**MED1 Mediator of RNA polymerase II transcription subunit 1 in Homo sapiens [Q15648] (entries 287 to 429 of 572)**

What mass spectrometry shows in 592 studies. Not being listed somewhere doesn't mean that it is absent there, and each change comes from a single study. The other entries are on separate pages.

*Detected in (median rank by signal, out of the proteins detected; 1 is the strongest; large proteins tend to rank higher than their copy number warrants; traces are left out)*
  HepG2 cells | no. 3900 of 7800 (12 studies, middle half 3400 to 4300)
  KM12C cells | no. 3600 of 6800 (1 study)
  AsPC-1 cells | no. 3600 of 6700 (1 study)
  SK-MEL-2 cells | no. 3600 of 6600 (1 study)
  H9 embryonic stem cells | no. 3000 of 4600 (1 study)
  A673 cells | no. 3500 of 6300 (1 study)
  THP-1 cells (Homo sapiens with Semliki Forest virus) | no. 3100 of 4900 (1 study)
  jejunal enteroids | no. 3600 of 6700 (1 study)
  AML cells | no. 3500 of 6000 (3 studies, 1100 to 3600)
  LNCaP cells | no. 3600 of 6400 (4 studies, 2100 to 4400)
  hTERT RPE-1 cells | no. 4000 of 7800 (2 studies, 3000 to 4900)
  melanoma | no. 3900 of 7400 (2 studies, 3300 to 4400)
  ovarian clear cell carcinoma cells | no. 3500 of 6100 (1 study)
  iPSC-derived macrophages | no. 4300 of 9100 (1 study)
  GAMG cells | no. 3800 of 7000 (2 studies, 3200 to 4400)
  MCF10A cells | no. 3800 of 7200 (5 studies, 1600 to 4000)
  H460 cells | no. 3700 of 6500 (1 study)
  bone marrow plasma cells | no. 3500 of 5900 (1 study)
  DKFZ-BT66 cells | no. 3500 of 5700 (1 study)
  glioblastoma cells | no. 4300 of 8700 (2 studies, 3500 to 5100)
  valve interstitial cells | no. 4000 of 7600 (1 study)
  peripheral blood AML blasts | no. 3400 of 5500 (1 study)
  HEK293 Flp-In cells | no. 4200 of 8400 (1 study)
  ERα-CALUX cells | no. 3200 of 4700 (1 study)
  intestinal epithelial cell monolayers | no. 3400 of 5500 (1 study)
  A375R cells | no. 3500 of 5600 (1 study)
  breast tumor | no. 3200 of 4600 (1 study)
  HFFF2 cells | no. 3800 of 6700 (1 study)
  Ishikawa cells | no. 3900 of 6800 (1 study)
  HEL cells | no. 3500 of 5500 (1 study)
  A549 cells (Homo sapiens with Severe acute respiratory syndrome coronavirus 2) | no. 3700 of 6000 (2 studies, 3100 to 4200)
  memory T cells | no. 3500 of 5500 (1 study)
  monocyte-derived macrophages | no. 3500 of 5500 (2 studies, 2900 to 4200)
  1BR3-hTERT cells | no. 4100 of 7400 (1 study)
  DU145 cells | no. 3700 of 6000 (1 study)
  iPSC-derived astrocytes | no. 4000 of 6900 (2 studies, 3400 to 4600)
  pluripotent stem cells | no. 3600 of 5600 (1 study)
  cortical organoids | no. 3700 of 6100 (1 study)
  BJ-5ta cells | no. 3900 of 6400 (1 study)
  pelvis | no. 3600 of 5400 (1 study)
  iPSC-derived midbrain progenitor cells | no. 3900 of 6700 (1 study)
  AMO-1 cells | no. 3500 of 5300 (1 study)
  PANC-1 cells | no. 4300 of 7800 (3 studies, 2600 to 5000)
  aortic endothelial cells | no. 4500 of 8600 (1 study)
  LS174T cells | no. 3800 of 6000 (1 study)
  brain endothelial cells | no. 4500 of 8500 (1 study)
  colon cancer cells | no. 3800 of 6100 (1 study)
  CD4+CCR6+ T cells | no. 3500 of 5000 (1 study)
  HCT-15 cells | no. 3600 of 5400 (1 study)
  JeKo-1 cells | no. 3700 of 5500 (1 study)
  neurons | no. 3700 of 5800 (1 study)
  telencephalic organoids | no. 3800 of 5900 (1 study)
  DAOY cells | no. 4100 of 7000 (1 study)
  kidney endothelial cells | no. 4600 of 8500 (1 study)
  T cells | no. 3600 of 5300 (2 studies)
  cardiac organoids | no. 4000 of 6600 (1 study)
  lung | no. 4900 of 9800 (2 studies, 3700 to 6200)
  lung endothelial cells | no. 4600 of 8500 (1 study)
  double-positive cells | no. 3800 of 5800 (1 study)
  WM239A cells | no. 4200 of 7200 (1 study)
  jejunal enterocytes | no. 3900 of 6200 (1 study)
  VL-17A cells | no. 4000 of 6100 (1 study)
  liver sinusoidal endothelial cells | no. 4200 of 6800 (1 study)
  prostate cancer organoids | no. 4300 of 7100 (1 study)
  mobilized peripheral blood CD34+ cells | no. 4600 of 8300 (1 study)
  MRC-5 cells (Homo sapiens with Simian adenovirus Y25 with Severe acute respiratory syndrome coronavirus 2) | no. 3900 of 5900 (1 study)
  ovarian tumor | no. 4700 of 8100 (2 studies, 3900 to 5400)
  CD8+ CAR-T cells | no. 4100 of 6400 (1 study)
  dermal fibroblasts | no. 4100 of 6200 (4 studies, 3400 to 5600)
  Huh7 cells (Homo sapiens with SARS coronavirus) | no. 4200 of 6500 (1 study)
  A549-ACE2 cells (Homo sapiens with Severe acute respiratory syndrome-related coronavirus) | no. 3900 of 5700 (1 study)
  esophagus | no. 4000 of 6000 (1 study)
  MRC-5 cells | no. 4000 of 5900 (1 study)
  enteroids | no. 4200 of 6300 (1 study)
  leukemic stem/progenitor cells | no. 4600 of 7800 (1 study)
  EBC-1 cells | no. 4400 of 7100 (1 study)
  cholangiocytes | no. 4600 of 7500 (1 study)
  LPS141 cells | no. 4300 of 6600 (1 study)
  skin tumor | no. 4200 of 6500 (1 study)
  retinal pigment epithelium | no. 4500 of 7100 (1 study)
  mesangial cells | no. 4400 of 6800 (1 study)
  colon organoids | no. 4400 of 6800 (1 study)
  endothelial colony forming cells | no. 4900 of 8300 (1 study)
  cardiac endothelial cells | no. 5000 of 8400 (1 study)
  liver endothelial cells | no. 5000 of 8400 (1 study)
  PEO1 cells | no. 4400 of 6300 (1 study)
  blood outgrowth endothelial cells | no. 5100 of 8300 (1 study)
  mammary xenograft tumor (Homo sapiens with Mus musculus) | no. 5300 of 8100 (1 study)

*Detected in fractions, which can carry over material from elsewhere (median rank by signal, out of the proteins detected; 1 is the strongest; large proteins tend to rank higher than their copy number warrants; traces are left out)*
  Huh7 cells, nucleus | no. 480 of 4200 (1 study)
  HAP1 cells, nucleus | no. 560 of 2400 (1 study)
  HEK293F cells, nucleus | no. 840 of 5100 (1 study)
  HEK293 cells, chromatin | no. 830 of 4500 (1 study)
  HCT116 cells, nucleus | no. 640 of 2300 (1 study)
  fibroblasts, nucleus | no. 1400 of 6600 (1 study)
  fibroblasts, nucleus (Homo sapiens with Murine respirovirus) | no. 1400 of 6600 (1 study)

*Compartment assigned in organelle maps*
  nucleus | U2OS cells, NCI-H1568 cells, NCI-H1975 cells, NCI-H2009 cells, NCI-H727 cells, Flp-In 293 cells, liver, SGBS adipocytes, SGBS preadipocytes

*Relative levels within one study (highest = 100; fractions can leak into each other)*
  SK-BR-3 cells 100, LCC2 cells 60, HCC1187 cells 57, HCC1937 cells 56, down to HCC70 cells 47
  Panc 10.05 cells 100, PANC-1 cells 91, HPAC cells 89, MIA PaCa-2 cells 85, down to SW1990 cells 48

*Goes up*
  sorted CD14++CD16- classical blood monocytes of adults; ARDS vs healthy control: 4.7-fold (n=4)
  surgically resected breast tissue from patients with triple-negative breast cancer; triple-negative breast tumor vs matched adjacent non-tumor tissue: 1.9-fold (n=9)
  crude chromatin fraction of human HEK293 cells; heat shock vs control: 1.7-fold (n=3)
  crude chromatin fraction of human HEK293 cells; heat shock followed by recovery vs control: 1.7-fold (n=3)
  human HEK293T cells; POMGNT1 knockout vs wild type: 2.7-fold (n=5)
  human HFF-1 foreskin fibroblasts; HCMV infection (72 h) vs mock, in wild-type cells: 1.8-fold (n=4)
  human HFF-1 foreskin fibroblasts; HCMV infection (72 h) vs mock, in ZAP knockout cells: 1.6-fold (n=4)
  human induced pluripotent stem cells 201B7 vs human dermal fibroblasts HDF1388 in culture; iPSC 201B7 vs parental dermal fibroblasts: 2.3-fold (n=3)
  human Ff-I01 iPSCs differentiated into hepatocyte-like cells in 2D culture; day 7 of differentiation vs day 0 iPSCs: 1.5-fold (n=3)
  human Ff-I01 iPSCs differentiated into hepatocyte-like cells in 2D culture; day 9 of differentiation vs day 0 iPSCs: 1.3-fold (n=3)
  human jejunal enteroids derived from adult stem cells; basal-out suspension culture vs Matrigel culture, both in differentiation medium for 6 days: 1.8-fold (n=4)
  human jejunal enteroids derived from adult stem cells; apical-out suspension culture vs Matrigel culture, both in differentiation medium for 6 days: 2.3-fold (n=4)
  early-stage non-small cell lung cancer tumours; large cell neuroendocrine carcinoma vs adenocarcinoma: 1.4-fold (n=10)
  human PaTu-8902 pancreatic cancer cells; 5 uM brequinar (7 days) vs DMSO: 1.4-fold (n=3)
  human induced pluripotent stem cell-derived retinal pigment epithelium monolayers; 48 h after enzymatic dissociation vs undissociated monolayer: 1.3-fold (n=3)

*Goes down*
  human BT-549 breast cancer cells vs human MCF-10A breast epithelial cells; BT-549 triple-negative breast cancer cells vs non-tumorigenic MCF-10A cells: 2.9-fold (n=9)
  human Calu-3 cells; SARS-CoV-2 infection (24 h) vs mock: 1.4-fold (n=3)
  10-week cortical organoids differentiated from human induced pluripotent stem cells vs human induced pluripotent stem cells (UCLiOO017-A-1 line); cortical organoids (IDMA medium) vs undifferentiated iPSCs: 1.6-fold (n=3)
  10-week cortical organoids differentiated from human induced pluripotent stem cells vs human induced pluripotent stem cells (UCLiOO017-A-1 line); cortical organoids (BrainPhys medium) vs undifferentiated iPSCs: 9.9-fold (n=3)
  adipocytes differentiated in culture from stromal vascular fraction cells of human subcutaneous adipose tissue; rosiglitazone vs solvent control: 1.5-fold (n=7)
  patient-derived GNS166 glioma stem cells cultured as adherent neural stem cell cultures; 5 µM FRB44 vs untreated: 1.8-fold (n=4)
  patient-derived GNS166 glioma stem cells cultured as adherent neural stem cell cultures; 5 µM FRB56 vs untreated: 1.6-fold (n=4)
  human HCT116 colorectal cancer cells; BRG1 knockout after 8 months vs early time point: 1.3-fold (n=2)
  human HMC3 microglial cells; narciclasine (24 h) vs DMSO: 1.9-fold (n=3)
  human HMC3 microglial cells; Torin2 (24 h) vs DMSO: 1.7-fold (n=3)
  human HT-1080 cells; PSTK knockout vs wild type: 1.5-fold (n=5)
  human Huh7.5 hepatoma cells transduced with lentivirus; dengue virus 2 infection vs mock, in empty-vector control cells: 1.7-fold (n=5)
  H9 human embryonic stem cells differentiating into induced neurons by NGN2 induction; day 1 vs day 0 of neuronal differentiation: 1.4-fold (n=2)
  H9 human embryonic stem cells differentiating into induced neurons by NGN2 induction; day 2 vs day 0 of neuronal differentiation: 1.3-fold (n=2)
  H9 human embryonic stem cells differentiating into induced neurons by NGN2 induction; day 8 vs day 0 of neuronal differentiation: 1.9-fold (n=2)
  H9 human embryonic stem cells differentiating into induced neurons by NGN2 induction; day 10 vs day 0 of neuronal differentiation: 1.8-fold (n=2)
  human iPSC-derived cells carrying doxycycline-inducible NGN2, cultured feeder-free; day 7 of neuronal induction vs undifferentiated iPSCs: 1.6-fold (n=3)
  human iPSC-derived cells carrying doxycycline-inducible NGN2, cultured feeder-free; day 14 of neuronal induction vs undifferentiated iPSCs: 1.6-fold (n=3)
  human LNCaP cells grown in charcoal-stripped serum medium; 10 nM R1881 vs ethanol vehicle: 1.5-fold (n=3)
  human MDA-MB-231 breast cancer cells; palbociclib (7 days) vs DMSO, in serum-containing medium: 1.6-fold (n=2)
  human MDA-MB-231 breast cancer cells; palbociclib (7 days) vs DMSO, serum-free medium for the last 24 h: 1.5-fold (n=3)
  human MDA-MB-231 breast cancer cells vs human MCF-10A breast epithelial cells; MDA-MB-231 triple-negative breast cancer cells vs non-tumorigenic MCF-10A cells: 4.4-fold (n=9)
  human OV231 ovarian cancer cells; wheldone (1 µM, 24 h) vs DMSO: 1.6-fold (n=3)
  human ReNcell neural stem cells differentiated into neurons; day 8 vs day 0 of neuronal induction, 2D culture: 1.5-fold (n=2)
  human ReNcell neural stem cells differentiated into neurons; day 18 vs day 0 of neuronal induction, 2D culture: 1.6-fold (n=2)
  patient-derived SU-DIPGXIII diffuse midline glioma cells; FB23-2 (8 µM, 24 h) vs DMSO: 2-fold (n=3)
  human WI-38 fibroblast cells; aging vs control: 1.6-fold

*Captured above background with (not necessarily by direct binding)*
  anti-FLAG pull-downs from human 293FT cells; FLAG-SPSB1 pull-down vs empty vector pull-down: 2.9-fold (n=4)
  RIME pull-downs from human 42D enzalutamide-resistant prostate cancer cells; ARNTL pull-down vs IgG, enzalutamide-resistant 42D cells: quantified only in ARNTL 42D (n=4)
  streptavidin pull-downs of biotinylated proteins from human A549 cells expressing BRD9-TurboID vs streptavidin pull-downs of biotinylated proteins from human A549 cells expressing mCherry-TurboID; BRD9-TurboID vs mCherry-TurboID control: 3.3-fold (n=3)